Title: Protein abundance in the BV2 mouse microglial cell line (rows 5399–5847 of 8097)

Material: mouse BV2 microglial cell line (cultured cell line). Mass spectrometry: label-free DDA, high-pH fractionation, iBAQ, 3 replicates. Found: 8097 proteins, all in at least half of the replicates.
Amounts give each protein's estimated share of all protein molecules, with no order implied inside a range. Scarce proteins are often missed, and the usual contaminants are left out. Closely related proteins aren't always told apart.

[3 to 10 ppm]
Abca1 (Phospholipid-transporting ATPase ABCA1) [P41233]; Abcc3 (ATP-binding cassette sub-family C member 3) [B2RX12]; Abcc4 (ATP-binding cassette sub-family C member 4) [E9Q236]; Abcg1 (ATP-binding cassette sub-family G member 1) [Q64343]; Abhd17b (Alpha/beta hydrolase domain-containing protein 17B) [Q7M759]; Abhd5 (1-acylglycerol-3-phosphate O-acyltransferase ABHD5) [Q9DBL9]; Acad10 (Acyl-CoA dehydrogenase family member 10) [Q8K370]; Acss2 (Acetyl-coenzyme A synthetase, cytoplasmic) [Q9QXG4]; Actr8 (Actin-related protein 8) [Q8R2S9]; Adarb1 (Double-stranded RNA-specific editase 1) [Q91ZS8]; Afap1 (Actin filament-associated protein 1) [Q80YS6]; Akap13 (A-kinase anchor protein 13) [E9Q394]; Alg14 (UDP-N-acetylglucosamine transferase subunit ALG14) [Q9D081].
Ank2 (Ankyrin-2) [Q8C8R3]; Ankrd39 (Ankyrin repeat domain-containing protein 39) [Q9D2X0]; Ap1s3 (AP-1 complex subunit sigma-3) [Q7TN05]; Ap5s1 (AP-5 complex subunit sigma-1) [Q9D742]; Apbb2 (Amyloid beta precursor protein binding family B member 2) [Q9DBR4]; Apobec1 (C->U-editing enzyme APOBEC-1) [P51908]; Aptx (Aprataxin) [Q7TQC5]; Arhgef18 (Rho guanine nucleotide exchange factor 18) [Q6P9R4]; Arid3a (AT-rich interactive domain-containing protein 3A) [Q62431]; Arnt (Aryl hydrocarbon receptor nuclear translocator) [P53762]; Atad2b (ATPase family, AAA domain containing 2B) [E9Q166]; Atg4a (Cysteine protease ATG4A) [Q8C9S8]; Atp8a1 (Phospholipid-transporting ATPase IA) [P70704].
Atp9b (Probable phospholipid-transporting ATPase IIB) [P98195]; Atpsckmt (ATP synthase subunit C lysine N-methyltransferase) [Q9D1Z3]; B3galnt1 (UDP-GalNAc:beta-1,3-N-acetylgalactosaminyltransferase 1) [Q920V1]; B3glct (Beta-1,3-glucosyltransferase) [Q8BHT6]; B4galt5 (Beta-1,4-galactosyltransferase 5) [Q9JMK0]; Bag3 (BAG family molecular chaperone regulator 3) [Q9JLV1]; Bag4 (BAG family molecular chaperone regulator 4) [Q8CI61]; Bcan (Brevican core protein) [Q61361]; Bod1l (Biorientation of chromosomes in cell division protein 1-like 1) [E9Q6J5]; Borcs6 (BLOC-1-related complex subunit 6) [Q9D6W8]; Bub1 (Mitotic checkpoint serine/threonine-protein kinase BUB1) [O08901]; Caap1 (Caspase activity and apoptosis inhibitor 1) [Q8VDY9]; Cactin (Splicing factor Cactin) [Q9CS00].
Cant1 (Soluble calcium-activated nucleotidase 1) [Q8VCF1]; Castor2 (Cytosolic arginine sensor for mTORC1 subunit 2) [Q8CAB8]; Cblb (E3 ubiquitin-protein ligase CBL-B) [Q3TTA7]; Ccdc117 (Coiled-coil domain-containing protein 117) [Q6PB51]; Cct6b (T-complex protein 1 subunit zeta-2) [Q61390]; Cd200r4 (Cell surface glycoprotein CD200 receptor 4) [Q6XJV4]; Cd99l2 (CD99 antigen-like protein 2) [Q8BIF0]; Celsr1 (Cadherin EGF LAG seven-pass G-type receptor 1) [O35161]; Cenpa (Histone H3-like centromeric protein A) [O35216]; Cenpe (Centromere-associated protein E) [Q6RT24]; Cep41 (Centrosomal protein of 41 kDa) [Q99NF3]; Chtf18 (Chromosome transmission fidelity protein 18 homolog) [Q8BIW9]; Cirbp (Cold-inducible RNA-binding protein) [P60824].
Ciz1 (CDKN1A interacting zinc finger protein 1) [Q8VEH2]; Cmbl (Carboxymethylenebutenolidase homolog) [Q8R1G2]; Cnot6l (CCR4-NOT transcription complex subunit 6-like) [Q8VEG6]; Coil (Coilin) [Q5SU73]; Cox11 (Cytochrome c oxidase assembly protein COX11, mitochondrial) [Q6P8I6]; Crebbp (Histone lysine acetyltransferase CREBBP) [P45481]; Crls1 (Cardiolipin synthase (CMP-forming)) [Q80ZM8]; Cth (Cystathionine gamma-lyase) [Q8VCN5]; Ctso (Cathepsin O) [Q8BM88]; Cwc25 (Pre-mRNA-splicing factor CWC25 homolog) [Q9DBF7]; Cyhr1 (Cysteine and histidine-rich protein 1) [Q9QXA1]; Dapk3 (Death-associated protein kinase 3) [O54784]; Dcaf1 (DDB1- and CUL4-associated factor 1) [Q80TR8].
Dcaf5 (DDB1- and CUL4-associated factor 5) [Q80T85]; Dennd1b (DENN domain-containing protein 1B) [Q3U1T9]; Dennd4a (DENN domain containing 4A) [E9Q8V6]; Dicer1 (Endoribonuclease Dicer) [Q8R418]; Dmxl2 (DmX-like protein 2) [Q8BPN8]; Dna2 (DNA replication ATP-dependent helicase/nuclease DNA2) [Q6ZQJ5]; Dnm3 (Dynamin-3) [Q8BZ98]; Dock5 (Dedicator of cytokinesis protein 5) [B2RY04]; Dolk (Dolichol kinase) [Q8R2Y3]; DSCC1 (Sister chromatid cohesion protein DCC1) [Q14AI0]; Dsn1 (Kinetochore-associated protein DSN1 homolog) [Q9CYC5]; Dxo (Decapping and exoribonuclease protein) [O70348]; Ecd (Protein ecdysoneless homolog) [Q9CS74].
Eeig1 (Early estrogen-induced gene 1 protein) [Q78T81]; Egln1 (Egl nine homolog 1) [Q91YE3]; Ehbp1 (EH domain-binding protein 1) [Q69ZW3]; Elf1 (ETS-related transcription factor Elf-1) [Q60775]; Epb41l5 (Band 4.1-like protein 5) [Q8BGS1]; Epg5 (Ectopic P granules protein 5 homolog) [Q80TA9]; Ercc1 (DNA excision repair protein ERCC-1) [P07903]; Ercc4 (DNA repair endonuclease XPF) [Q9QZD4]; Espl1 (Separin) [P60330]; Ezh2 (Histone-lysine N-methyltransferase EZH2) [Q61188]; Fam219a (Protein FAM219A) [Q9D772]; Fam221a (Protein FAM221A) [Q8C790]; Fam76b (Protein FAM76B) [Q80XP8].
Fbxo30 (F-box only protein 30) [Q8BJL1]; Fcgrt (IgG receptor FcRn large subunit p51) [Q61559]; Fdft1 (Squalene synthase) [P53798]; Fgfr1op2 (FGFR1 oncogene partner 2 homolog) [Q9CRA9]; Fmo5 (Flavin-containing monooxygenase 5) [P97872]; Fndc3b (Fibronectin type III domain-containing protein 3B) [Q6NWW9]; Fryl (FRY like transcription coactivator) [F8VQ05]; Fut8 (Alpha-(1,6)-fucosyltransferase) [Q9WTS2]; Gabpb1 (GA-binding protein subunit beta-1) [Q00420]; Gas6 (Growth arrest-specific protein 6) [Q61592]; Ggta1 (N-acetyllactosaminide alpha-1,3-galactosyltransferase) [P23336]; Gigyf1 (GRB10-interacting GYF protein 1) [Q99MR1]; Gna11 (Guanine nucleotide-binding protein subunit alpha-11) [P21278].
Gpam (Glycerol-3-phosphate acyltransferase 1, mitochondrial) [Q61586]; Gpr84 (G-protein coupled receptor 84) [Q8CIM5]; Grk6 (G protein-coupled receptor kinase 6) [O70293]; Gtf2a1 (Transcription initiation factor IIA subunit 1) [Q99PM3]; Gxylt1 (Glucoside xylosyltransferase 1) [Q3UHH8]; Helz2 (3'-5' exoribonuclease HELZ2) [E9QAM5]; Hook1 (Protein Hook homolog 1) [Q8BIL5]; Hspa2 (Heat shock-related 70 kDa protein 2) [P17156]; Ibtk (Inhibitor of Bruton tyrosine kinase) [Q6ZPR6]; Ifngr1 (Interferon gamma receptor 1) [P15261]; Igf1r (Insulin-like growth factor 1 receptor) [Q60751]; Ikbip (Inhibitor of nuclear factor kappa-B kinase-interacting protein) [Q9DBZ1]; Ikzf1 (DNA-binding protein Ikaros) [Q03267].
Inpp4a (Inositol polyphosphate-4-phosphatase type I A) [Q9EPW0]; Insr (Insulin receptor) [P15208]; Iqcb1 (IQ calmodulin-binding motif-containing protein 1) [Q8BP00]; Iqgap3 (IQ motif containing GTPase activating protein 3) [F8VQ29]; Ireb2 (Iron-responsive element-binding protein 2) [Q811J3]; Irf8 (Interferon regulatory factor 8) [P23611]; Itpr3 (Inositol 1,4,5-trisphosphate-gated calcium channel ITPR3) [P70227]; Jakmip1 (Janus kinase and microtubule-interacting protein 1) [Q8BVL9]; Junb (Transcription factor JunB) [P09450]; Kat8 (Histone acetyltransferase KAT8) [Q9D1P2]; Katna1 (Katanin p60 ATPase-containing subunit A1) [Q9WV86]; Kbtbd4 (Kelch repeat and BTB domain-containing protein 4) [Q8R179]; Kctd5 (BTB/POZ domain-containing protein KCTD5) [Q8VC57].
Khnyn (Protein KHNYN) [Q80U38]; Kif1b (Kinesin-like protein KIF1B) [Q60575]; Kif1c (Kinesin-like protein KIF1C) [O35071]; L3hypdh (Trans-L-3-hydroxyproline dehydratase) [Q9CXA2]; Ldaf1 (Lipid droplet assembly factor 1) [Q922Z1]; Ldlr (Low-density lipoprotein receptor) [P35951]; Lipe (Hormone-sensitive lipase) [P54310]; Lipt1 (Lipoyl amidotransferase LIPT1, mitochondrial) [Q8VCM4]; Lrr1 (Leucine-rich repeat protein 1) [D3YY91]; Lrsam1 (E3 ubiquitin-protein ligase LRSAM1) [Q80ZI6]; Lsm10 (U7 snRNA-associated Sm-like protein LSm10) [Q8QZX5]; Luzp1 (Leucine zipper protein 1) [Q8R4U7]; Lyset (Lysosomal enzyme trafficking factor) [Q8BH26].
Lyst (Lysosomal-trafficking regulator) [P97412]; Mafk (Transcription factor MafK) [Q61827]; Map3k1 (Mitogen-activated protein kinase kinase kinase 1) [P53349]; Map4k2 (Mitogen-activated protein kinase kinase kinase kinase 2) [Q61161]; Mapk8 (Mitogen-activated protein kinase 8) [Q91Y86]; Mapk8ip3 (C-Jun-amino-terminal kinase-interacting protein 3) [Q9ESN9]; Mark3 (MAP/microtubule affinity-regulating kinase 3) [Q03141]; Meaf6 (Chromatin modification-related protein MEAF6) [Q2VPQ9]; Med1 (Mediator of RNA polymerase II transcription subunit 1) [Q925J9]; Med14 (Mediator of RNA polymerase II transcription subunit 14) [A2ABV5]; Med15 (Mediator of RNA polymerase II transcription subunit 15) [Q924H2]; Med25 (Mediator of RNA polymerase II transcription subunit 25) [Q8VCB2]; Mef2d (Myocyte-specific enhancer factor 2D) [Q63943].
Mertk (Tyrosine-protein kinase Mer) [Q60805]; Mettl21A (Protein N-lysine methyltransferase METTL21A) [Q9CQL0]; Mettl3 (N(6)-adenosine-methyltransferase catalytic subunit METTL3) [Q8C3P7]; Micu1 (Calcium uptake protein 1, mitochondrial) [Q8VCX5]; Mief1 (Mitochondrial dynamics protein MID51) [Q8BGV8]; Mmab (Corrinoid adenosyltransferase MMAB) [Q9D273]; Mob3a (MOB kinase activator 3A) [Q8BSU7]; Mon1b (Vacuolar fusion protein MON1 homolog B) [Q8BMQ8]; Mpg (DNA-3-methyladenine glycosylase) [Q04841]; Mreg (Melanoregulin) [Q6NVG5]; Mrtfa (Myocardin-related transcription factor A) [Q8K4J6]; Mterf3 (Transcription termination factor 3, mitochondrial) [Q8R3J4]; Mtfp1 (Mitochondrial fission process protein 1) [Q9CRB8].
Mtmr14 (Phosphatidylinositol-3,5-bisphosphate 3-phosphatase MTMR14) [Q8VEL2]; Mtmr2 (Phosphatidylinositol-3,5-bisphosphate 3-phosphatase MTMR2) [Q9Z2D1]; Mtrfr (Mitochondrial translation release factor in rescue) [Q80VP5]; Mul1 (Mitochondrial ubiquitin ligase activator of NFKB 1) [Q8VCM5]; Mycbp2 (E3 ubiquitin-protein ligase MYCBP2) [Q7TPH6]; Myo7a (Unconventional myosin-VIIa) [P97479]; Naprt (Nicotinate phosphoribosyltransferase) [Q8CC86]; Natd1 (Protein NATD1) [Q9DBW3]; Ncapd3 (Condensin-2 complex subunit D3) [Q6ZQK0]; Neil2 (Endonuclease 8-like 2) [Q6R2P8]; Nfam1 (NFAT activation molecule 1) [Q8R4V1]; Nmes1 (Normal mucosa of esophagus-specific gene 1 protein) [Q810Q5]; Nopchap1 (NOP protein chaperone 1) [Q9CX66].
Nsmce1 (Non-structural maintenance of chromosomes element 1 homolog) [Q9D720]; Nsmce3 (Non-structural maintenance of chromosomes element 3 homolog) [Q9CPR8]; Nsrp1 (Nuclear speckle splicing regulatory protein 1) [Q5NCR9]; Nup42 (Nucleoporin NUP42) [Q8CIC2]; Osbpl1a (Oxysterol-binding protein-related protein 1) [Q91XL9]; Osbpl7 (Oxysterol-binding protein) [A2A716]; P33monox (Putative monooxygenase p33MONOX) [Q9DBN4]; Pacs2 (Phosphofurin acidic cluster sorting protein 2) [Q3V3Q7]; Parp12 (Protein mono-ADP-ribosyltransferase PARP12) [Q8BZ20]; Pbxip1 (Pre-B-cell leukemia transcription factor-interacting protein 1) [Q3TVI8]; Pde11a (Dual 3',5'-cyclic-AMP and -GMP phosphodiesterase 11A) [P0C1Q2]; Pdp1 ([Pyruvate dehydrogenase [acetyl-transferring]]-phosphatase 1, mitochondrial) [Q3UV70]; Pdzd8 (PDZ domain-containing protein 8) [B9EJ80].
Pex13 (Peroxisomal membrane protein PEX13) [Q9D0K1]; Phf11 (PHD finger protein 11) [A6H5X4]; Phip (PH-interacting protein) [Q8VDD9]; Phka1 (Phosphorylase b kinase regulatory subunit alpha, skeletal muscle isoform) [P18826]; Phkb (Phosphorylase b kinase regulatory subunit beta) [Q7TSH2]; Phospho2 (Pyridoxal phosphate phosphatase PHOSPHO2) [Q9D9M5]; Phyhd1 (Phytanoyl-CoA dioxygenase domain-containing protein 1) [Q9DB26]; Pigg (Phosphatidylinositol glycan anchor biosynthesis, class G) [D3Z3Y1]; Pik3ap1 (Phosphoinositide 3-kinase adapter protein 1) [Q9EQ32]; Pimreg (Protein PIMREG) [Q8BFY7]; Pja2 (E3 ubiquitin-protein ligase Praja-2) [Q80U04]; Plekhm2 (Pleckstrin homology domain-containing family M member 2) [Q80TQ5]; Plin2 (Perilipin-2) [P43883].
Plod2 (Procollagen-lysine,2-oxoglutarate 5-dioxygenase 2) [Q9R0B9]; Pold4 (DNA polymerase delta subunit 4) [Q9CWP8]; Pole4 (DNA polymerase epsilon subunit 4) [Q9CQ36]; Polrmt (DNA-directed RNA polymerase, mitochondrial) [Q8BKF1]; Pptc7 (Protein phosphatase PTC7 homolog) [Q6NVE9]; Prepl (Prolyl endopeptidase-like) [Q8C167]; Prpf39 (Pre-mRNA-processing factor 39) [Q8K2Z2]; Prr14 (Proline-rich protein 14) [Q7TPN9]; Ptprz1 (Receptor-type tyrosine-protein phosphatase zeta) [B9EKR1]; Pttg1 (Securin) [Q9CQJ7]; Pxmp4 (Peroxisomal membrane protein 4) [Q9JJW0]; Q8VE95 (UPF0598 protein C8orf82 homolog); Q9CQ90 (Uncharacterized protein C9orf85 homolog).
Q9D7E4 (UPF0449 protein C19orf25 homolog); Rab29 (Ras-related protein Rab-7L1) [Q91YQ1]; Rab33b (Ras-related protein Rab-33B) [O35963]; Rab3a (Ras-related protein Rab-3A) [P63011]; Rab40c (Ras-related protein Rab-40C) [Q8VHQ4]; Rap2a (Ras-related protein Rap-2a) [Q80ZJ1]; Rasal1 (RasGAP-activating-like protein 1) [Q9Z268]; Rassf5 (Ras association domain-containing protein 5) [Q5EBH1]; Rbl1 (Retinoblastoma-like protein 1) [Q64701]; Rbm45 (RNA-binding protein 45) [Q8BHN5]; Reep6 (Receptor expression-enhancing protein 6) [Q9JM62]; Retsat (All-trans-retinol 13,14-reductase) [Q64FW2]; Rex1bd (Required for excision 1-B domain-containing protein) [Q9CYZ6].
Rgl2 (Ral guanine nucleotide dissociation stimulator-like 2) [Q61193]; Rgs1 (Regulator of G-protein signaling 1) [Q9JL25]; Rictor (Rapamycin-insensitive companion of mTOR) [Q6QI06]; Rint1 (RAD50-interacting protein 1) [Q8BZ36]; Rmnd1 (Required for meiotic nuclear division protein 1 homolog) [Q8CI78]; Rnaseh1 (Ribonuclease H1) [O70338]; Rnf13 (E3 ubiquitin-protein ligase RNF13) [O54965]; Rnf149 (E3 ubiquitin-protein ligase RNF149) [Q3U2C5]; Rrp36 (Ribosomal RNA processing protein 36 homolog) [Q3UFY0]; Rusf1 (RUS family member 1) [Q91W34]; Sc5d (Lathosterol oxidase) [O88822]; Septin10 (Septin-10) [Q8C650]; Serinc1 (Serine incorporator 1) [Q9QZI8].
Sik3 (Serine/threonine-protein kinase SIK3) [Q6P4S6]; Slc25a19 (Mitochondrial thiamine pyrophosphate carrier) [Q9DAM5]; Slco4a1 (Solute carrier organic anion transporter family member 4A1) [Q8K078]; Slu7 (Pre-mRNA-splicing factor SLU7) [Q8BHJ9]; Smarcal1 (SWI/SNF-related matrix-associated actin-dependent regulator of chromatin subfamily A-like protein 1) [Q8BJL0]; Smc5 (Structural maintenance of chromosomes protein 5) [Q8CG46]; Snx33 (Sorting nexin-33) [Q4VAA7]; Sos1 (Son of sevenless homolog 1) [Q62245]; Sos2 (Son of sevenless homolog 2) [Q02384]; Sp110 (Sp110 nuclear body protein) [Q8BVK9]; Spc24 (Kinetochore protein Spc24) [Q9D083]; Srcap (Snf2-related CREBBP activator protein) [A0A087WNL7]; Srek1ip1 (Protein SREK1IP1) [Q4V9W2].
Stat2 (Signal transducer and activator of transcription 2) [Q9WVL2]; Stat5a (Signal transducer and activator of transcription 5A) [P42230]; Stx11 (Syntaxin-11) [Q9D3G5]; Syn1 (Synapsin-1) [O88935]; Synpr (Synaptoporin) [Q8BGN8]; Tada1 (Transcriptional adapter 1) [Q99LM9]; Taf6 (Transcription initiation factor TFIID subunit 6) [Q62311]; Tbc1d10a (TBC1 domain family member 10A) [P58802]; Tbc1d2 (TBC1 domain family member 2A) [B1AVH7]; Tent4b (Terminal nucleotidyltransferase 4B) [Q68ED3]; Tep1 (Telomerase protein component 1) [P97499]; Terf2 (Telomeric repeat-binding factor 2) [O35144]; Tex2 (Testis-expressed protein 2) [Q6ZPJ0].
Tfcp2 (Alpha-globin transcription factor CP2) [Q9ERA0]; Timeless (Protein timeless homolog) [Q9R1X4]; Timp2 (Metalloproteinase inhibitor 2) [P25785]; Tlcd1 (TLC domain-containing protein 1) [Q99JT6]; Tlk1 (Serine/threonine-protein kinase tousled-like 1) [Q8C0V0]; Tlk2 (Serine/threonine-protein kinase tousled-like 2) [O55047]; Tm2d3 (TM2 domain-containing protein 3) [Q8BJ83]; Tmbim1 (Protein lifeguard 3) [Q8BJZ3]; Tmem106c (Transmembrane protein 106C) [Q80VP8]; Tmem147 (BOS complex subunit TMEM147) [Q9CQG6]; Tmem179b (Transmembrane protein 179B) [Q9CY24]; Tmem186 (Transmembrane protein 186) [Q9CR76]; Tmem245 (Transmembrane protein 245) [B1AZA5].
Tom1l2 (TOM1-like protein 2) [Q5SRX1]; Tram2 (Translocating chain-associated membrane protein 2) [Q924Z5]; Trappc9 (Trafficking protein particle complex subunit 9) [Q3U0M1]; Triobp (TRIO and F-actin-binding protein) [Q99KW3]; Trmt10a (tRNA methyltransferase 10 homolog A) [Q8C1Z8]; Trrap (Transformation/transcription domain-associated protein) [Q80YV3]; Trub2 (Pseudouridylate synthase TRUB2, mitochondrial) [Q91WG3]; Tsen2 (tRNA-splicing endonuclease subunit Sen2) [Q6P7W5]; Tsen54 (tRNA-splicing endonuclease subunit Sen54) [Q8C2A2]; Tspan14 (Tetraspanin-14) [Q8QZY6]; Ttc13 (Tetratricopeptide repeat domain 13) [A0A1L1SSC7]; Ttc32 (Tetratricopeptide repeat protein 32) [Q9DAC7]; Ttc39a (Tetratricopeptide repeat protein 39A) [A2ACP1].
Ttc8 (Tetratricopeptide repeat protein 8) [Q8VD72]; Tti2 (TELO2-interacting protein 2) [Q8BGV4]; Txlng (Gamma-taxilin) [Q8BHN1]; Uba7 (Ubiquitin-like modifier-activating enzyme 7) [Q9DBK7]; Ube2j2 (Ubiquitin-conjugating enzyme E2 J2) [Q6P073]; Ube2t (Ubiquitin-conjugating enzyme E2 T) [Q9CQ37]; Ubtd1 (Ubiquitin domain-containing protein 1) [Q91WB7]; Usf1 (Upstream stimulatory factor 1) [Q61069]; Usp12 (Ubiquitin carboxyl-terminal hydrolase 12) [Q9D9M2]; Usp3 (Ubiquitin carboxyl-terminal hydrolase 3) [Q91W36]; Usp45 (Ubiquitin carboxyl-terminal hydrolase 45) [Q8K387]; Utrn (Utrophin) [E9Q6R7]; Vasn (Vasorin) [Q9CZT5].
Virma (Protein virilizer homolog) [A2AIV2]; Vps13a (Intermembrane lipid transfer protein VPS13A) [Q5H8C4]; Vps72 (Vacuolar protein sorting-associated protein 72 homolog) [Q62481]; Vrk3 (Serine/threonine-protein kinase VRK3) [Q8K3G5]; Wac (WW domain-containing adapter protein with coiled-coil) [Q924H7]; Wdr83 (WD repeat domain-containing protein 83) [Q9DAJ4]; Wiz (Protein Wiz) [O88286]; Xylt1 (Xylosyltransferase 1) [Q811B1]; Yes1 (Tyrosine-protein kinase Yes) [Q04736]; Zc2hc1a (Zinc finger C2HC domain-containing protein 1A) [Q8BJH1]; Zc3h4 (Zinc finger CCCH domain-containing protein 4) [Q6ZPZ3]; Zcrb1 (Zinc finger CCHC-type and RNA-binding motif-containing protein 1) [Q9CZ96]; Zdhhc5 (Palmitoyltransferase ZDHHC5) [Q8VDZ4].
Zfyve1 (Zinc finger FYVE domain-containing protein 1) [Q810J8]; Zgpat (Zinc finger CCCH-type with G patch domain-containing protein) [Q8VDM1]; Znf148 (Zinc finger protein 148) [Q61624]; Znf787 (Zinc finger protein 787) [Q8BIF9].

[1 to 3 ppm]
Abcb1b (ATP-dependent translocase ABCB1) [P06795]; Abraxas1 (BRCA1-A complex subunit Abraxas 1) [Q8BPZ8]; Ak1 (Adenylate kinase isoenzyme 1) [Q9R0Y5]; Akna (Microtubule organization protein AKNA) [Q80VW7]; Anks1a (Ankyrin repeat and SAM domain-containing protein 1A) [P59672]; Arl4c (ADP-ribosylation factor-like protein 4C) [P61208]; Atp2c1 (Calcium-transporting ATPase type 2C member 1) [Q80XR2]; Camkk2 (Calcium/calmodulin-dependent protein kinase kinase 2) [Q8C078]; Cdc42ep4 (Cdc42 effector protein 4) [Q9JM96]; Cep63 (Centrosomal protein of 63 kDa) [Q3UPP8]; Chchd2 (Coiled-coil-helix-coiled-coil-helix domain-containing protein 2) [Q9D1L0]; Chd1l (Chromodomain-helicase-DNA-binding protein 1-like) [Q9CXF7]; Chd8 (Chromodomain-helicase-DNA-binding protein 8) [Q09XV5]; Chtf8 (Chromosome transmission fidelity protein 8 homolog) [P0CG15]; Cinp (Cyclin-dependent kinase 2-interacting protein) [Q9D0V8]; Cyp4v2 (Cytochrome P450 4V2) [Q9DBW0]; Dab2ip (Disabled homolog 2-interacting protein) [Q3UHC7]; Dcaf11 (DDB1- and CUL4-associated factor 11) [Q91VU6]; Desi1 (Desumoylating isopeptidase 1) [Q9CQT7]; Desi2 (Deubiquitinase DESI2) [Q9D291]; Dolpp1 (Dolichyldiphosphatase 1) [Q9JMF7]; Dpp6 (A-type potassium channel modulatory protein DPP6) [Q9Z218].
Dse (Dermatan-sulfate epimerase) [Q8BLI4]; Dym (Dymeclin) [Q8CHY3]; Entpd5 (Ectonucleoside triphosphate diphosphohydrolase 5) [Q9WUZ9]; Fam120b (Constitutive coactivator of peroxisome proliferator-activated receptor gamma) [Q6RI63]; Fam133b (Protein FAM133B) [Q9CVI2]; Fgd4 (FYVE, RhoGEF and PH domain-containing protein 4) [Q91ZT5]; Fibp (Acidic fibroblast growth factor intracellular-binding protein) [Q9JI19]; Fv4 (Retrovirus-related Env polyprotein from Fv-4 locus) [P11370]; Gbp7 (Guanylate-binding protein 7) [Q91Z40]; Gen1 (Flap endonuclease GEN homolog 1) [Q8BMI4]; Gngt2 (Guanine nucleotide-binding protein G(I)/G(S)/G(O) subunit gamma-T2) [Q61017]; Gpr108 (Protein GPR108) [Q91WD0]; Gprc5b (G-protein coupled receptor family C group 5 member B) [Q923Z0]; Hdac10 (Polyamine deacetylase HDAC10) [Q6P3E7]; Heatr5a (HEAT repeat-containing protein 5A) [Q5PRF0]; Herc1 (HECT-type E3 ubiquitin transferase) [E9PZP8]; Icmt (Protein-S-isoprenylcysteine O-methyltransferase) [Q9EQK7]; Idnk (Probable gluconokinase) [Q8R0J8]; Il1rap (Interleukin-1 receptor accessory protein) [Q61730]; Inpp5f (Phosphatidylinositide phosphatase SAC2) [Q8CDA1]; Itm2c (Integral membrane protein 2C) [Q91VK4]; Kat2b (Histone acetyltransferase KAT2B) [Q9JHD1].
Kdm1b (Lysine-specific histone demethylase 1B) [Q8CIG3]; Kif20a (Kinesin-like protein KIF20A) [P97329]; Ldb1 (LIM domain-binding protein 1) [P70662]; Ly96 (Lymphocyte antigen 96) [Q9JHF9]; Lyrm9 (LYR motif-containing protein 9) [Q3UN90]; Mapt (Microtubule-associated protein tau) [P10637]; Mast3 (Microtubule-associated serine/threonine-protein kinase 3) [Q3U214]; Mcrs1 (Microspherule protein 1) [Q99L90]; Mgrn1 (E3 ubiquitin-protein ligase MGRN1) [Q9D074]; Mios (GATOR2 complex protein MIOS) [Q8VE19]; Mmgt2 (Membrane magnesium transporter 2) [Q8R3L0]; Mob3c (MOB kinase activator 3C) [Q8BJG4]; Mocs2 (Molybdopterin synthase catalytic subunit) [Q9Z223]; Mr1 (Major histocompatibility complex class I-related protein 1) [Q8HWB0]; Mtmr12 (Myotubularin-related protein 12) [Q80TA6]; Mysm1 (Deubiquitinase MYSM1) [Q69Z66]; Naaa (N-acylethanolamine-hydrolyzing acid amidase) [Q9D7V9]; Nr3c1 (Glucocorticoid receptor) [P06537]; Pag1 (Phosphoprotein associated with glycosphingolipid-enriched microdomains 1) [Q3U1F9]; Pan3 (PAN2-PAN3 deadenylation complex subunit Pan3) [Q640Q5]; Pcif1 (mRNA (2'-O-methyladenosine-N(6)-)-methyltransferase) [P59114]; Pdss2 (All trans-polyprenyl-diphosphate synthase PDSS2) [Q33DR3].
Pgghg (Protein-glucosylgalactosylhydroxylysine glucosidase) [Q8BP56]; Pid1 (PTB-containing, cubilin and LRP1-interacting protein) [Q3UBG2]; Pla2g6 (85/88 kDa calcium-independent phospholipase A2) [P97819]; Pnpla8 (Calcium-independent phospholipase A2-gamma) [Q8K1N1]; Pol (Retrovirus-related Pol polyprotein) [P10400]; Polr2m (DNA-directed RNA polymerase II subunit GRINL1A) [Q6P6I6]; Polr3b (DNA-directed RNA polymerase III subunit RPC2) [P59470]; Polr3e (DNA-directed RNA polymerase III subunit RPC5) [Q9CZT4]; Polr3gl (DNA-directed RNA polymerase III subunit RPC7-like) [Q8R0C0]; Pomgnt1 (Protein O-linked-mannose beta-1,2-N-acetylglucosaminyltransferase 1) [Q91X88]; Ppard (Peroxisome proliferator-activated receptor delta) [P35396]; Ptcd1 (Pentatricopeptide repeat-containing protein 1, mitochondrial) [Q8C2E4]; Rnpc3 (RNA-binding region-containing protein 3) [Q3UZ01]; Rps6ka5 (Ribosomal protein S6 kinase alpha-5) [Q8C050]; Rpusd3 (Mitochondrial mRNA pseudouridine synthase Rpusd3) [Q14AI6]; Runx3 (Runt-related transcription factor 3) [Q64131]; Rxrb (Retinoic acid receptor RXR-beta) [P28704]; Setd1a (Histone-lysine N-methyltransferase SETD1A) [E9PYH6]; Sirt7 (NAD-dependent protein deacetylase sirtuin-7) [Q8BKJ9]; Slc25a36 (Solute carrier family 25 member 36) [Q922G0]; Slc38a10 (Solute carrier family 38 member 10) [Q5I012]; Slc7a2 (Cationic amino acid transporter 2) [P18581].
Slc9a1 (Sodium/hydrogen exchanger 1) [Q61165]; Smg5 (Nonsense-mediated mRNA decay factor SMG5) [Q6ZPY2]; Smg7 (Nonsense-mediated mRNA decay factor SMG7) [Q5RJH6]; Snupn (Snurportin-1) [Q80W37]; Snx20 (Sorting nexin-20) [Q9D2Y5]; Stag1 (Cohesin subunit SA-1) [Q9D3E6]; Stard7 (StAR-related lipid transfer protein 7, mitochondrial) [Q8R1R3]; Stk11 (Serine/threonine-protein kinase STK11) [Q9WTK7]; Strada (STE20-related kinase adapter protein alpha) [Q3UUJ4]; Tacc2 (Transforming acidic coiled-coil-containing protein 2) [Q9JJG0]; Taf5 (Transcription initiation factor TFIID subunit 5) [Q8C092]; Tbc1d20 (TBC1 domain family member 20) [Q9D9I4]; Tiam2 (Rho guanine nucleotide exchange factor TIAM2) [Q6ZPF3]; Tipin (TIMELESS-interacting protein) [Q91WA1]; Tmem175 (Endosomal/lysosomal proton channel TMEM175) [Q9CXY1]; Tmem201 (Transmembrane protein 201) [A2A8U2]; Topbp1 (DNA topoisomerase 2-binding protein 1) [Q6ZQF0]; Traf3ip3 (TRAF3-interacting JNK-activating modulator) [Q8C0G2]; Trim16 (Tripartite motif-containing protein 16) [Q99PP9]; Trim5 (Tripartite motif-containing 5) [E9PV98]; Ttc7b (Tetratricopeptide repeat protein 7B) [E9Q6P5]; Ubox5 (RING finger protein 37) [Q925F4].
Wdr44 (WD repeat-containing protein 44) [Q6NVE8]; Wdr59 (GATOR2 complex protein WDR59) [Q8C0M0]; Wrap53 (Telomerase Cajal body protein 1) [Q8VC51]; Zbtb25 (Zinc finger and BTB domain-containing protein 25) [G3UW50]; Zfp91 (E3 ubiquitin-protein ligase ZFP91) [Q62511]; Zfyve21 (Zinc finger FYVE domain-containing protein 21) [Q8VCM3]; Zfyve27 (Protrudin) [Q3TXX3]; Zmat3 (Zinc finger matrin-type protein 3) [O54836]; Zmym4 (Zinc finger MYM-type protein 4) [A2A791]; Znf800 (Zinc finger protein 800) [Q0VEE6].